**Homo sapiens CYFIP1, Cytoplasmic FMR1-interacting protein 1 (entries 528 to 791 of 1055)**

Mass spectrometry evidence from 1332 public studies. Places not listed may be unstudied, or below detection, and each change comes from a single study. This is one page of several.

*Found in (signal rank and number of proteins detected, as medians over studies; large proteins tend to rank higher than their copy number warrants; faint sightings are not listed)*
  peripheral blood mononuclear cells	no. 1600 of 5900 (5 studies, 510 to 2500)
  air-liquid interface bronchial epithelial cultures (Homo sapiens with Rhinovirus C)	no. 900 of 1900 (1 study)
  H1792 cells	no. 1100 of 2900 (1 study)
  lymph node	no. 920 of 2000 (1 study)
  BLM cells	no. 1800 of 7700 (1 study)
  glioblastoma tumor	no. 1200 of 3100 (1 study)
  aortic smooth muscle cells	no. 1500 of 5300 (1 study)
  MNT-1 cells	no. 1600 of 5800 (2 studies, 1300 to 1800)
  VM-Cub-1 cells	no. 1000 of 2400 (1 study)
  liver	no. 1400 of 4700 (20 studies, middle half 1200 to 1700)
  myocardium	no. 1600 of 6000 (1 study)
  A1847 cells	no. 1400 of 4400 (1 study)
  Expi293F cells	no. 1200 of 3400 (1 study)
  HEK293 Flp-In cells	no. 1900 of 8400 (1 study)
  SU-DIPGXIII cells	no. 1100 of 2600 (1 study)
  pancreatic β-like cell spheroids	no. 1000 of 2400 (1 study)
  MD55A3 cells	no. 1800 of 7700 (1 study)
  iPSC-derived cardiomyocytes	no. 1700 of 6200 (5 studies, 1000 to 4200)
  adrenal gland	no. 1700 of 6300 (3 studies, 770 to 1900)
  glioblastoma stem cells	no. 1100 of 2900 (2 studies, 1000 to 1300)
  brainstem	no. 1300 of 4000 (1 study)
  gingival crevicular fluid (Homo sapiens with microbial community)	no. 1000 of 2500 (1 study)
  MM6 cells	no. 1600 of 5900 (1 study)
  maternal-fetal contact region	no. 740 of 1200 (1 study)
  kidney organoids	no. 1300 of 3800 (2 studies, 1300 to 1400)
  MDA-MB-415 cells	no. 1300 of 4000 (1 study)
  Mono-Mac-6 cells	no. 1600 of 6000 (1 study)
  gastric tumor tissue	no. 820 of 1500 (1 study)
  CFPAC-1 cells	no. 1000 of 2300 (1 study)
  mobilized peripheral blood CD34+ cells	no. 1900 of 8300 (1 study)
  pancreatic stellate cells	no. 1400 of 4200 (1 study)
  293T cells	no. 1600 of 5400 (2 studies, 1100 to 2100)
  ascending colon	no. 1000 of 2300 (1 study)
  KG-1a cells	no. 1700 of 6000 (1 study)
  endometrial organoids	no. 700 of 1100 (1 study)
  RH36 cells	no. 1400 of 4300 (1 study)
  dentate gyrus	no. 1500 of 4900 (1 study)
  peripheral blood leukemia cells	no. 1600 of 5600 (3 studies, 1100 to 1800)
  cerebral cortex	no. 1300 of 3700 (5 studies, 250 to 2500)
  choroid plexus organoids	no. 1700 of 6300 (1 study)
  temporal cortex	no. 1600 of 5300 (1 study)
  iPSC-derived neurons	no. 1900 of 7500 (4 studies, 1100 to 2900)
  LPS141 cells	no. 1800 of 6600 (1 study)
  Flp-In 293 cells	no. 1900 of 7700 (1 study)
  renal proximal tubular epithelial cells	no. 1900 of 7500 (1 study)
  heart left ventricle	no. 1800 of 6800 (2 studies, 1000 to 2600)
  primary hepatocytes	no. 1600 of 5400 (2 studies, 1400 to 1800)
  proximal colon	no. 860 of 1600 (1 study)
  renal proximal tubular epithelial cells (Homo sapiens with BK polyomavirus)	no. 1900 of 7500 (1 study)
  spleen	no. 1200 of 3200 (1 study)
  diffuse intrinsic pontine glioma cells	no. 1100 of 2600 (1 study)
  AC16 cells (Homo sapiens with Severe acute respiratory syndrome coronavirus 2)	no. 1500 of 4400 (1 study)
  distal colon	no. 870 of 1600 (1 study)
  teratoma	no. 1300 of 3400 (1 study)
  embryo	no. 760 of 1200 (1 study)
  SUIT-2 cells	no. 1100 of 2500 (1 study)
  medulla oblongata	no. 1200 of 2900 (1 study)
  endometrium	no. 1400 of 4000 (1 study)
  stem cell-derived cardiomyocyte aggregates	no. 1400 of 4000 (1 study)
  Hep3B2.1-7 cells	no. 1800 of 6600 (1 study)
  jejunal enterocytes	no. 1700 of 6200 (1 study)
  T47D cells	no. 1500 of 4300 (8 studies, middle half 1200 to 1900)
  cerebellum	no. 1400 of 3700 (5 studies, 670 to 1900)
  iPS cells	no. 1400 of 3800 (4 studies, 980 to 1800)
  SK-N-SH cells (Homo sapiens with Japanese encephalitis virus)	no. 1300 of 3200 (1 study)
  SK-N-SH cells (Homo sapiens with West Nile virus)	no. 1300 of 3200 (1 study)
  pericytes (Homo sapiens with Severe acute respiratory syndrome coronavirus 2)	no. 1800 of 6500 (1 study)
  C1R cells	no. 1100 of 2200 (1 study)
  monocytes	no. 1200 of 2900 (4 studies, 930 to 1300)
  stratum corneum	no. 1300 of 3500 (1 study)
  differentiated neurons	no. 1300 of 3200 (1 study)
  HGEK-16 gingival keratinocytes (Homo sapiens with Aggregatibacter actinomycetemcomitans)	no. 1300 of 3300 (1 study)
  urinary bladder	no. 1500 of 4600 (1 study)
  iPSC-derived cortical neurons	no. 1700 of 5500 (2 studies, 1200 to 2100)
  HGEK-16 gingival keratinocytes (Homo sapiens with Aggregatibacter aphrophilus)	no. 1300 of 3300 (1 study)
  bone marrow mesenchymal progenitor cells	no. 1300 of 3500 (1 study)
  induced neurons	no. 1900 of 6700 (4 studies, 1100 to 2200)
  WPMY-1 cells	no. 1300 of 3100 (1 study)
  MV4-11 cells	no. 1800 of 6300 (6 studies, 1200 to 2200)
  terminal ileum	no. 890 of 1500 (1 study)
  H292 cells	no. 940 of 1700 (1 study)
  Caki-1 cells	no. 1200 of 2800 (2 studies, 900 to 1500)
  thyroid	no. 1000 of 2000 (2 studies, 760 to 1300)
  lung alveoli	no. 950 of 1700 (1 study)
  WM-266-4 cells	no. 1200 of 2500 (1 study)
  HCC1937 cells	no. 1500 of 4100 (1 study)
  Jurkat cells	no. 1900 of 6500 (13 studies, middle half 1300 to 2300)
  SK-N-SH cells	no. 1300 of 3300 (1 study)
  A549 cells (Homo sapiens with Severe acute respiratory syndrome coronavirus 2)	no. 1600 of 4500 (3 studies, 790 to 1800)
  HPDE cells	no. 1200 of 2500 (1 study)
  C3A cells	no. 1400 of 3400 (1 study)
  HEK293T cells (Homo sapiens with Severe acute respiratory syndrome coronavirus 2)	no. 1700 of 5200 (1 study)
  brown adipocytes	no. 1300 of 3100 (1 study)
  neural stem cells	no. 2200 of 8400 (2 studies, 2100 to 2200)
  HMy2.C1R cells	no. 2100 of 7700 (1 study)
  cortical organoids	no. 1600 of 4900 (4 studies, 180 to 2200)
  iPSC-derived neural cells	no. 2100 of 8300 (1 study)
  olfactory bulb	no. 1300 of 3000 (2 studies, 1200 to 1400)
  293T cells (Homo sapiens with Severe acute respiratory syndrome coronavirus 2)	no. 2100 of 7600 (1 study)
  meninges	no. 1200 of 2400 (1 study)
  HGEK-16 gingival keratinocytes (Homo sapiens with Aggregatibacter aphrophilus with Aggregatibacter actinomycetemcomitans)	no. 1400 of 3300 (1 study)
  H1688 cells	no. 1100 of 2200 (1 study)
  OV231 cells	no. 2000 of 7200 (1 study)
  coronary artery smooth muscle cells	no. 1400 of 3600 (2 studies, 1300 to 1600)
  WI-38 cells	no. 1200 of 2500 (1 study)
  differentiated SH-SY5Y cells	no. 870 of 1300 (1 study)
  Purkinje cells	no. 1400 of 3400 (1 study)
  U1 cells (Homo sapiens with Human immunodeficiency virus 1)	no. 1900 of 6400 (1 study)
  SK-MEL-2 cells	no. 2000 of 6600 (1 study)
  leukemic stem/progenitor cells	no. 2100 of 7800 (1 study)
  C-28/I2 cells	no. 1500 of 3800 (1 study)
  tear fluid	no. 1200 of 2400 (5 studies, 580 to 1300)
  RMG-1 cells	no. 1200 of 2500 (1 study)
  iPSC-derived podocytes	no. 1400 of 3400 (1 study)
  frontal lobe	no. 1300 of 3000 (1 study)
  mature scar	no. 920 of 1400 (1 study)
  lung adenocarcinoma cells	no. 2100 of 7100 (2 studies, 1200 to 2900)
  H226 cells	no. 1400 of 3100 (1 study)
  H460 cells	no. 2000 of 6500 (1 study)
  ChiPS4 cells	no. 1500 of 3900 (1 study)
  kidney tubulointerstitium	no. 2100 of 6800 (1 study)
  kidney	no. 1600 of 4200 (4 studies, 450 to 2600)
  SK-MEL-147 cells	no. 2200 of 8000 (1 study)
  SK-N-SH cells (Homo sapiens with Severe acute respiratory syndrome coronavirus 2)	no. 1700 of 4600 (1 study)
  cartilage chondrocytes	no. 1400 of 3100 (1 study)
  B-ALL cells	no. 1100 of 1800 (1 study)
  MM.1S cells	no. 2000 of 6400 (6 studies, 1200 to 2300)
  HMEC-1 cells	no. 1500 of 3300 (1 study)
  786-O cells	no. 1200 of 2200 (1 study)
  acute myeloid leukemia cells	no. 1700 of 4300 (1 study)
  IMR-32 cells	no. 1400 of 3200 (1 study)
  femoral artery	no. 1500 of 3600 (1 study)
  H4 neuroglioma cells	no. 1500 of 3500 (1 study)
  retina	no. 1600 of 4100 (2 studies, 1200 to 2100)
  fibroblasts (Homo sapiens with Human betaherpesvirus 5)	no. 2100 of 6900 (1 study)
  anterior lens capsule	no. 1900 of 5500 (1 study)
  lymphoblastoid cells	no. 1500 of 3600 (2 studies, 1400 to 1700)
  HEK293A cells	no. 1700 of 4400 (1 study)
  HepaRG cells	no. 1200 of 2300 (2 studies, 1200 to 1300)
  heart	no. 1700 of 4300 (2 studies, 1500 to 1900)
  LS174T cells	no. 1800 of 4700 (2 studies, 1100 to 2500)
  A431/CCKBR cells	no. 1500 of 3500 (1 study)
  melanoma tumor	no. 1400 of 2700 (1 study)
  hepatocyte-like cells	no. 1500 of 3300 (1 study)
  sputum	no. 1200 of 1900 (2 studies)
  middle temporal gyrus	no. 1500 of 3200 (1 study)
  HGEK-16 gingival keratinocytes	no. 1500 of 3100 (1 study)
  Burkitt lymphoma tumor	no. 1900 of 4900 (1 study)
  KMS-34 cells	no. 1800 of 4700 (1 study)
  bile	no. 1200 of 2000 (2 studies, 1000 to 1400)
  MKN cells	no. 1300 of 2200 (1 study)
  QH cells	no. 1600 of 3500 (1 study)
  cerebral organoids	no. 2100 of 6100 (7 studies, 1200 to 2600)
  placenta	no. 1100 of 1600 (1 study)
  muscle-tendon tissue	no. 1500 of 3000 (1 study)
  NB4 cells	no. 1900 of 4900 (2 studies, 1500 to 2400)
  Hs 578T cells	no. 2100 of 5600 (2 studies, 1000 to 3100)
  cardiac fibroblasts	no. 1600 of 3200 (2 studies, 910 to 2200)
  adipocytes	no. 1700 of 3700 (2 studies, 1200 to 2200)
  alveolar type 2 epithelial cells	no. 1400 of 2600 (1 study)
  motor cortex	no. 1600 of 3000 (1 study)
  adrenal medulla	no. 1400 of 2400 (1 study)
  Mast97 cells	no. 2600 of 8700 (1 study)
  intrahepatic cholangiocarcinoma cell lines	no. 1500 of 2700 (1 study)
  HCT-15 cells	no. 2200 of 5900 (2 studies, 1000 to 3400)
  NCI-H292 cells	no. 1300 of 2000 (1 study)
  cortical plate	no. 1500 of 2600 (1 study)
  stem cell-derived islets	no. 2000 of 4700 (1 study)
  sensorimotor cortex	no. 1600 of 3200 (1 study)
  skeletal muscle	no. 1900 of 4200 (5 studies, 370 to 2800)
  semen	no. 1200 of 1800 (1 study)
  left ventricle	no. 2100 of 5000 (5 studies, 1300 to 2400)
  Huh7 cells (Homo sapiens with Severe acute respiratory syndrome coronavirus 2)	no. 2200 of 5900 (2 studies, 2200 to 2300)
  naive pluripotent stem cells	no. 1900 of 4300 (1 study)
  ABC-1 cells	no. 1700 of 3300 (1 study)
  prostate tumor orthograft (Homo sapiens with Mus musculus)	no. 1600 of 3100 (1 study)
  myotubes	no. 1500 of 2500 (3 studies, 630 to 1600)
  bile duct	no. 2000 of 4600 (1 study)
  BE(2)-C cells	no. 2200 of 5400 (2 studies, 2000 to 2300)
  chronic lymphocytic leukemia cells	no. 1900 of 4000 (2 studies, 1400 to 2300)
  hepatocytes	no. 1900 of 4300 (6 studies, 1600 to 2700)
  tonsil	no. 2100 of 5000 (1 study)
  aortic valve	no. 1900 of 3800 (1 study)
  cytotrophoblast progenitor cells	no. 1600 of 2900 (1 study)
  tumor-associated macrophages	no. 2100 of 4700 (2 studies, 250 to 3900)
  SCC-25 cells	no. 1700 of 3300 (1 study)
  CuFi-5 cells	no. 1900 of 3700 (1 study)
  left atrium	no. 2200 of 5300 (1 study)
  AML cells	no. 2400 of 5800 (4 studies, 530 to 3900)
  pluripotent stem cells	no. 2300 of 5600 (1 study)
  right atrium	no. 2200 of 5200 (2 studies, 2000 to 2400)
  HepAD38 cells	no. 2100 of 4400 (1 study)
  RPMI-8226 cells	no. 2400 of 6200 (2 studies, 1300 to 3600)
  NUGC cells	no. 1500 of 2200 (1 study)
  OCI cells	no. 1700 of 2900 (1 study)
  iPSC-derived midbrain dopaminergic neurons	no. 2600 of 6800 (2 studies, 1800 to 3300)
  PANC-1 and stellate cell co-culture	no. 1400 of 2000 (1 study)
  A375R cells	no. 2400 of 5600 (1 study)
  iPSC-derived cardiomyocyte differentiation culture	no. 2100 of 4400 (1 study)
  MAST109 cells	no. 2900 of 8700 (1 study)
  hippocampus	no. 2100 of 4200 (3 studies, 760 to 2500)
  anus	no. 1600 of 2600 (1 study)
  KCNR cells	no. 3000 of 8700 (1 study)
  blastocyst	no. 2500 of 5800 (1 study)
  CD8+ T cell clones	no. 1800 of 2800 (1 study)
  astrocytes (Homo sapiens with Severe acute respiratory syndrome coronavirus 2)	no. 2500 of 5600 (1 study)
  Huh7 xenograft tumor (Homo sapiens with Mus musculus)	no. 2200 of 4400 (1 study)
  SK-MEL-239 cells	no. 2300 of 4700 (1 study)
  germinal vesicle oocytes	no. 2600 of 6000 (1 study)
  HL-60 cells	no. 2500 of 5500 (4 studies, 830 to 3100)
  left ventricle myocardium	no. 1700 of 2700 (1 study)
  amniotic fluid cells	no. 1800 of 2700 (1 study)
  right atrial appendage	no. 2100 of 3900 (1 study)
  Huh-7 Lunet cells	no. 1800 of 2700 (1 study)
  EBC-1 cells	no. 2900 of 7100 (1 study)
  OMM2.5 cells	no. 2000 of 3400 (1 study)
  epithelial cells	no. 1800 of 2900 (1 study)
  premotor cortex	no. 2100 of 3700 (1 study)
  astrocytes (Homo sapiens with Human immunodeficiency virus 1 with Severe acute respiratory syndrome coronavirus 2)	no. 2600 of 5600 (1 study)
  hepatocyte spheroids	no. 2000 of 3200 (3 studies, 1600 to 2300)
  iPSC-derived dopaminergic neurons	no. 3300 of 8800 (1 study)
  prefrontal cortex	no. 3300 of 8500 (1 study)
  telencephalic organoids	no. 2800 of 5900 (1 study)
  peripheral blood AML blasts	no. 2700 of 5500 (1 study)
  HSC-6 cells	no. 2100 of 3200 (1 study)
  T2 cells	no. 2500 of 4700 (1 study)
  SK-N-BE(2)-C cells	no. 2600 of 4700 (1 study)
  rectal cancer	no. 2400 of 4000 (1 study)
  VL-17A cells	no. 2900 of 6100 (1 study)
  pluripotent stem cell-derived neurons	no. 2400 of 4100 (1 study)
  brain organoids (Homo sapiens with Oropouche virus)	no. 2700 of 5200 (1 study)
  soleus muscle	no. 2900 of 5800 (1 study)
  JJN-3 cells	no. 3500 of 8400 (1 study)
  2-cell embryo	no. 3000 of 6100 (1 study)
  interventricular septum	no. 2900 of 5400 (1 study)
  cardiac organoids	no. 3100 of 5200 (2 studies, 2100 to 4000)
  OPM-2 cells	no. 3800 of 8100 (1 study)
  double-positive cells	no. 3200 of 5800 (1 study)
  midbrain organoids	no. 3500 of 6300 (1 study)
  CD4+ CAR-T cells	no. 3200 of 5100 (1 study)
  LP-1 cells	no. 4200 of 8100 (1 study)
  CD4+CCR6- T cells	no. 3300 of 5000 (1 study)
  neurons	no. 3500 of 5800 (1 study)
  hippocampal graft (Homo sapiens with Mus musculus)	no. 4200 of 7600 (1 study)
  organotypic epidermis	no. 4000 of 6700 (1 study)
  CD8+ CAR-T cells	no. 4300 of 6400 (1 study)

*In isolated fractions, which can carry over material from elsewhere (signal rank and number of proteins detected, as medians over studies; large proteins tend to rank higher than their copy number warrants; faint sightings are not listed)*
  AC16 cells, extracellular vesicles	no. 26 of 2000 (1 study)
  plasma cells, cell surface	no. 110 of 3500 (1 study)
  platelets, extracellular vesicles	no. 67 of 810 (1 study)
  MOLM-14 cells, extracellular vesicles	no. 140 of 2800 (1 study)
  PANC-1 cells, extracellular vesicles	no. 140 of 2500 (1 study)
  BxPC-3 cells, extracellular vesicles (Homo sapiens with Rattus norvegicus)	no. 91 of 960 (1 study)
  PC-3 cells, extracellular vesicles	no. 96 of 1000 (1 study)
  PNT2 cells, membranes	no. 190 of 3000 (1 study)
  RT4 cells, amyloid fraction	no. 130 of 1300 (1 study)
  COLO 205 cells, extracellular vesicles	no. 170 of 2100 (1 study)
  DiFi cells, extracellular nanoparticles	no. 140 of 1300 (1 study)
  SK-BR-3 cells, membranes	no. 210 of 2500 (1 study)
  HT-1197 cells, amyloid fraction	no. 160 of 1500 (1 study)
  spinal cord, synaptoneurosomes	no. 350 of 5500 (1 study)
  MDA-MB-231 cells, sheddome supernatant	no. 230 of 2100 (1 study)
  cerebrospinal fluid, extracellular vesicles	no. 110 of 470 (1 study)
  SW480 cells, extracellular vesicles	no. 210 of 1600 (2 studies, 94 to 320)
  placenta, extracellular matrix	no. 170 of 1100 (1 study)